== Serpinb1b (Leukocyte elastase inhibitor B), Mus musculus ==

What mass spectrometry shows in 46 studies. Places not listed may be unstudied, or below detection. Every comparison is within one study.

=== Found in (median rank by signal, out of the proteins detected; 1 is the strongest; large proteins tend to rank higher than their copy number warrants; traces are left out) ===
spinal cord; no. 560 of 3300 (5 studies, 260 to 840)
colon (Mus musculus with Citrobacter rodentium); no. 1700 of 4700 (1 study)
thymus; no. 2800 of 8000 (1 study)
hypothalamus; no. 2500 of 6000 (5 studies, 2000 to 4400)
brainstem; no. 2300 of 5000 (2 studies, 1500 to 3200)
midbrain; no. 2600 of 5100 (1 study)
brain; no. 3400 of 6800 (14 studies, middle half 2800 to 3600)
dorsal root ganglion; no. 3700 of 7900 (3 studies, 3100 to 3900)
cerebral cortex; no. 3300 of 5900 (2 studies, 1100 to 5500)
striatum; no. 4000 of 8300 (2 studies, 2100 to 5900)
thalamus; no. 4100 of 8800 (1 study)
testis; no. 3300 of 5200 (1 study)
cerebellum; no. 4200 of 6900 (3 studies, 3500 to 4600)
brain endothelial cells; no. 4500 of 7200 (1 study)
sciatic nerve; no. 4800 of 7000 (3 studies, 3400 to 4900)
kidney; no. 6400 of 11000 (1 study)

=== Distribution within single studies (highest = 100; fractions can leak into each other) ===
brain 100, liver 26, kidney 22
dorsal spinal cord 100, sciatic nerve 6, dorsal root ganglion 4, paw skin 1
fractions of 4T1 cells: motile vesicles 100, blebbisomes 83, small extracellular vesicles 13, large extracellular vesicles 5, down to 2800 g pellet 3

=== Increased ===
4 weeks vs 1 week of age [brain of C57BL/6J mice]: quantified only in 4 weeks (n=9)
pexidartinib (PLX3397) microglia depletion vs untreated control [cerebrospinal fluid of 3-month-old C57BL/6J mice]: 1.7x (n=9)
14-week-old vs 4-week-old females [sciatic nerve of C57BL/6J mice]: 1.7x (n=3)

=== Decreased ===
spared nerve injury vs sham surgery, 14 days after [sciatic nerve of 4-week-old male mice]: 1.6x (n=6)

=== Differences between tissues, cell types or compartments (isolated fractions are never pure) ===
MoVes vs small EVs [extracellular vesicles from mouse 4T1 breast cancer cells]: 7.4x higher (n=3)
MoVes vs large EVs [extracellular vesicles from mouse 4T1 breast cancer cells]: 19x higher (n=3)
dorsal spinal cord vs dorsal root ganglia [Mus musculus]: 21x higher (n=6)
kidney vs brain [Mus musculus]: 4.5x lower (n=2)
liver vs brain [Mus musculus]: 3.9x lower (n=2)